== Mus musculus Bank1, B-cell scaffold protein with ankyrin repeats ==

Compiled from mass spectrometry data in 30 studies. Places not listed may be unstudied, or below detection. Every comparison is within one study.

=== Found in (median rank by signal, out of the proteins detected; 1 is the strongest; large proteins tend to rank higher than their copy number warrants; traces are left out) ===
spleen B cells — #430 of 5900 (2 studies, 410 to 450)
B cells — #550 of 6000 (3 studies, 420 to 1300)
marginal zone B cells — #710 of 4900 (1 study)
splenic marginal zone B cells — #710 of 4900 (1 study)
activated B cells — #1100 of 7800 (2 studies, 610 to 1700)
peritoneal exudate cells — #960 of 4700 (1 study)
peritoneal mast cells — #1300 of 4700 (1 study)
spleen — #1600 of 6300 (10 studies, middle half 970 to 1900)
splenic red pulp macrophages — #2300 of 6400 (1 study)
blood myeloid cells — #3500 of 6000 (1 study)
CD4+ T cells — #4100 of 7100 (2 studies, 3900 to 4300)
round spermatids — #4300 of 7000 (1 study)
microglia — #4200 of 6100 (2 studies, 4000 to 4300)
peritoneal macrophages — #4400 of 6800 (1 study)
MutuDC cells — #4300 of 6400 (1 study)
spermatocytes — #4600 of 7000 (1 study)

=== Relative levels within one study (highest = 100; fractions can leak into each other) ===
spleen 100

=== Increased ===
rapamycin vs no rapamycin, both with anti-IgM + anti-CD40 + IL-4 [primary B cells from mouse lymph nodes, activated in culture]: 1.8x (n=3)
Compound 27 Elovl1 inhibitor (5 days) vs vehicle [cytoplasmic fraction of bone marrow cells from INR leukemic mice co-cultured with bone marrow endothelial cells]: 7.4x (n=3)
early diplotene vs late pachytene spermatocytes [sorted male germ cells from mouse testis]: 1.6x (n=3)
4 weeks vs 1 week of age [spleen of C57BL/6J mice]: 4.5x (n=10)

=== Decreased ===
LPS + IL-4 stimulation vs naive [primary B cells from mouse lymph nodes, activated in culture]: 1.8x (n=3)
activated vs naive [primary B cells from mouse lymph nodes]: 5.6x (n=3)
LPS and IL-4 (24 h) vs naive [CD19+ B cells sorted from lymph nodes of adult C57BL/6 mice]: 2x (n=3)
anti-CD40 + IL-4 (40 h) vs naive [B cells purified from lymph nodes of adult C57BL/6 mice]: 4x (n=3)
anti-IgM (40 h) vs naive [B cells purified from lymph nodes of adult C57BL/6 mice]: 6.7x (n=3)
anti-IgM + anti-CD40 (40 h) vs naive [B cells purified from lymph nodes of adult C57BL/6 mice]: 9.3x (n=3)
anti-IgM + anti-CD40 + IL-4 (40 h) vs naive [B cells purified from lymph nodes of adult C57BL/6 mice]: 35x (n=3)
anti-IgM + IL-4 (40 h) vs naive [B cells purified from lymph nodes of adult C57BL/6 mice]: 20x (n=3)
bispecific anti-sclerostin/DKK1 antibody vs vehicle, in chronic kidney disease mice [tibial bone marrow of adult male C57BL/6JCrl mice]: 1.7x (n=5)
high-fat diet-induced obesity vs chow-fed control [inguinal white adipose tissue of adult male C57BL/6J mice]: 1.6x (n=5)
IgE and IL-33 vs untreated [cultured primary mouse mast cells]: 1.9x (n=4)
IL-4 and IL-33 vs untreated [cultured primary mouse mast cells]: quantified only in untreated (n=4)
IgE, IL-4 and IL-33 vs untreated [cultured primary mouse mast cells]: 3.8x (n=4)
APP NL-G-F knock-in vs wild type, 12 months old [CD11b-positive microglia isolated from cerebrum of mice]: 7.3x (n=3)
bafilomycin A1 vs mock [MutuDC dendritic cell line from mouse]: 1.8x (n=3)

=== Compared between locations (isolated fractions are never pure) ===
thymus vs spleen [Mus musculus]: quantified only in spleen (n=3)

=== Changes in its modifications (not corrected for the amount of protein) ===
S472 phosphorylation (Q80VH0): HBSS starvation (1 h) vs fed DMEM, in ULK1-re-expressing cells [ULK1/ULK2 double knockout mouse embryonic fibroblasts]: 3.3x lower (n=5)